Lipopolysaccharide-induced protein changes in human THP-1 monocytic cells

Undifferentiated THP-1 cells, a human monocytic leukemia line, were treated for 24 hours with bacterial lipopolysaccharide (LPS) or left in medium alone. LPS is recognised by Toll-like receptor 4 together with CD14. It activates NF-κB and, through autocrine type I interferon, interferon-stimulated genes. The comparison served as an immune-activation control in a nanomaterial screen.

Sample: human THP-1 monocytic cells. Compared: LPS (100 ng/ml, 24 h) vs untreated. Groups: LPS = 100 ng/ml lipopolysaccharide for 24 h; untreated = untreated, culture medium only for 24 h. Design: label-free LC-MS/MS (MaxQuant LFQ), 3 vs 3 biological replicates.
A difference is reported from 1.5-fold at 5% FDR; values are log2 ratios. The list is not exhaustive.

Of 2228 proteins compared, 49 were higher and 28 lower in “LPS” than in “untreated”.

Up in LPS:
MX1 (Interferon-induced GTP-binding protein Mx1) [P20591]: +6.5, 3/3 agree, q=0.003
SOD2 (Superoxide dismutase [Mn], mitochondrial) [P04179]: +4.8, 3/3 agree, q=0.0002
OAS3 (2'-5'-oligoadenylate synthase 3) [Q9Y6K5]: +4.0, 3/3 agree, q=0.008
EHD1 (EH domain-containing protein 1) [Q9H4M9]: +3.7, 3/3 agree, q=0.003
CYBB (NADPH oxidase 2) [P04839]: +3.1, 3/3 agree, q=0.002
NCF1C/NCF1/NCF1B (Putative neutrophil cytosol factor 1C) [A8MVU1]: +3.1, 3/3 agree, q=0.001
TNFAIP2 (Tumor necrosis factor alpha-induced protein 2) [Q03169]: +2.7, 3/3 agree, q=0.001
CD14 (Monocyte differentiation antigen CD14) [P08571]: +2.2, 3/3 agree, q=0.04
MARCKS (Myristoylated alanine-rich C-kinase substrate) [P29966]: +2.2, 3/3 agree, q=0.0004
NFKB1 (Nuclear factor NF-kappa-B p105 subunit) [P19838]: +2.1, 3/3 agree, q=0.002
EIF2AK2 (Interferon-induced, double-stranded RNA-activated protein kinase) [P19525]: +2.1, 3/3 agree, q=0.001
KYNU (Kynureninase) [Q16719]: +2.0, 3/3 agree, q=0.009
CD44 (CD44 antigen) [P16070]: +2.0, 3/3 agree, q=0.001
RNF213 (E3 ubiquitin-protein ligase RNF213) [Q63HN8]: +2.0, 3/3 agree, q=0.008
MAP2K1 (Dual specificity mitogen-activated protein kinase kinase 1) [Q02750]: +1.8, 2/2 agree, q=0.03
HMOX1 (Heme oxygenase 1) [P09601]: +1.7, 3/3 agree, q=0.02
STAT1 (Signal transducer and activator of transcription 1-alpha/beta) [P42224]: +1.6, 3/3 agree, q=0.002
NAMPT (Nicotinamide phosphoribosyltransferase) [P43490]: +1.6, 3/3 agree, q=0.001
SQSTM1 (Sequestosome-1) [Q13501]: +1.5, 3/3 agree, q=0.02
REL (Proto-oncogene c-Rel) [Q04864]: +1.5, 3/3 agree, q=0.008
CPM (Carboxypeptidase M) [P14384]: +1.5, 3/3 agree, q=0.008
CLIC4 (Chloride intracellular channel protein 4) [Q9Y696]: +1.4, 2/2 agree, q=0.02
SIRPA/SIRPB1 (Tyrosine-protein phosphatase non-receptor type substrate 1) [P78324]: +1.3, 3/3 agree, q=0.02
S100A8 (Protein S100-A8) [P05109]: +1.3, 3/3 agree, q=0.03
LYN (Tyrosine-protein kinase Lyn) [P07948]: +1.2, 3/3 agree, q=0.004
TYMP (Thymidine phosphorylase) [P19971]: +1.2, 3/3 agree, q=0.002
SLC16A3 (Monocarboxylate transporter 4) [O15427]: +1.1, 3/3 agree, q=0.01
FSCN1 (Fascin) [Q16658]: +1.1, 3/3 agree, q=0.002
FMNL1 (Formin-like protein 1) [O95466]: +1.1, 3/3 agree, q=0.02
DPYSL2 (Dihydropyrimidinase-related protein 2) [Q16555]: +1.0, 3/3 agree, q=0.002
CTSS (Cathepsin S) [P25774]: +1.0, 3/3 agree, q=0.02
ANXA2/ANXA2P2 (Annexin A2) [P07355]: +0.9, 3/3 agree, q=0.008
CKB (Creatine kinase B-type) [P12277]: +0.9, 3/3 agree, q=0.007
LGALS3 (Galectin-3) [P17931]: +0.9, 3/3 agree, q=0.04
TAP1 (Antigen peptide transporter 1) [Q03518]: +0.9, 3/3 agree, q=0.01
CASP1 (Caspase-1) [P29466]: +0.9, 3/3 agree, q=0.02
FERMT3 (Fermitin family homolog 3) [Q86UX7]: +0.8, 3/3 agree, q=0.001
VIM (Vimentin) [P08670]: +0.8, 3/3 agree, q=0.001
PTPRC (Receptor-type tyrosine-protein phosphatase C) [P08575]: +0.8, 3/3 agree, q=0.002
FKBP5 (Peptidyl-prolyl cis-trans isomerase FKBP5) [Q13451]: +0.8, 3/3 agree, q=0.02
HLA-A (HLA class I histocompatibility antigen, A alpha chain) [P04439]: +0.8, 3/3 agree, q=0.002
DAD1 (Dolichyl-diphosphooligosaccharide--protein glycosyltransferase subunit DAD1) [P61803]: +0.8, 3/3 agree, q=0.03
GPD2 (Glycerol-3-phosphate dehydrogenase, mitochondrial) [P43304]: +0.8, 3/3 agree, q=0.02
CYB5A (Cytochrome b5) [P00167]: +0.7, 3/3 agree, q=0.04
NECAP2 (Adaptin ear-binding coat-associated protein 2) [Q9NVZ3]: +0.7, 3/3 agree, q=0.03
MYDGF (Myeloid-derived growth factor) [Q969H8]: +0.7, 3/3 agree, q=0.04
SDCBP (Syntenin-1) [O00560]: +0.7, 3/3 agree, q=0.03
EFHD2 (EF-hand domain-containing protein D2) [Q96C19]: +0.7, 3/3 agree, q=0.008
LAP3 (Cytosol aminopeptidase) [P28838]: +0.6, 3/3 agree, q=0.008

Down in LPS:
CTSG (Cathepsin G) [P08311]: -2.7, 2/2 agree, q=0.02
HMGN2 (Non-histone chromosomal protein HMG-17) [P05204]: -2.1, 3/3 agree, q=0.008
NUCKS1 (Nuclear ubiquitous casein and cyclin-dependent kinase substrate 1) [Q9H1E3]: -2.0, 2/2 agree, q=0.04
HMGA1 (High mobility group protein HMG-I/HMG-Y) [P17096]: -1.9, 3/3 agree, q=0.03
HMGN1 (Non-histone chromosomal protein HMG-14) [P05114]: -1.8, 2/2 agree, q=0.03
CLEC11A (C-type lectin domain family 11 member A) [Q9Y240]: -1.8, 3/3 agree, q=0.003
PTPRF (Receptor-type tyrosine-protein phosphatase F) [P10586]: -1.7, 3/3 agree, q=0.01
MEF2D (Myocyte-specific enhancer factor 2D) [Q14814]: -1.6, 3/3 agree, q=0.002
RNASET2 (Ribonuclease T2) [O00584]: -1.4, 3/3 agree, q=0.007
LYZ (Lysozyme C) [P61626]: -1.3, 3/3 agree, q=0.008
VAMP3/VAMP2 (Vesicle-associated membrane protein 3) [Q15836]: -1.3, 2/2 agree, q=0.02
RRM1 (Ribonucleoside-diphosphate reductase large subunit) [P23921]: -1.1, 3/3 agree, q=0.02
PLD4 (5'-3' exonuclease PLD4) [Q96BZ4]: -1.1, 3/3 agree, q=0.01
H1-4 (Histone H1.4) [P10412]: -1.0, 3/3 agree, q=0.01
RABL6 (Rab-like protein 6) [Q3YEC7]: -1.0, 3/3 agree, q=0.03
SPN (Leukosialin) [P16150]: -0.9, 3/3 agree, q=0.008
SATB1 (DNA-binding protein SATB1) [Q01826]: -0.9, 3/3 agree, q=0.02
DHRS9 (Dehydrogenase/reductase SDR family member 9) [Q9BPW9]: -0.9, 3/3 agree, q=0.03
H1-5 (Histone H1.5) [P16401]: -0.8, 3/3 agree, q=0.04
ELF1 (ETS-related transcription factor Elf-1) [P32519]: -0.8, 3/3 agree, q=0.01
METAP2 (Methionine aminopeptidase 2) [P50579]: -0.8, 2/2 agree, q=0.05
PTK2B (Protein-tyrosine kinase 2-beta) [Q14289]: -0.8, 3/3 agree, q=0.02
RAB44 (Ras-related protein Rab-44) [Q7Z6P3]: -0.7, 3/3 agree, q=0.02
IRF2BP2 (Interferon regulatory factor 2-binding protein 2) [Q7Z5L9]: -0.7, 3/3 agree, q=0.02
TDRD7 (Tudor domain-containing protein 7) [Q8NHU6]: -0.7, 3/3 agree, q=0.04
SNX3 (Sorting nexin-3) [O60493]: -0.6, 3/3 agree, q=0.02
FLNB (Filamin-B) [O75369]: -0.6, 3/3 agree, q=0.008
PPP6R1 (Serine/threonine-protein phosphatase 6 regulatory subunit 1) [Q9UPN7]: -0.6, 3/3 agree, q=0.03

Among the increases are interferon-stimulated proteins (MX1, OAS3, EIF2AK2, STAT1), NF-κB pathway members and targets (NFKB1, REL, SOD2, TNFAIP2), and the NADPH oxidase subunits CYBB and NCF1, which form the phagocyte respiratory burst machinery. The decreases include chromatin-associated HMG proteins and linker histones, consistent with slower proliferation. Myeloid granule proteins such as cathepsin G and lysozyme also fall.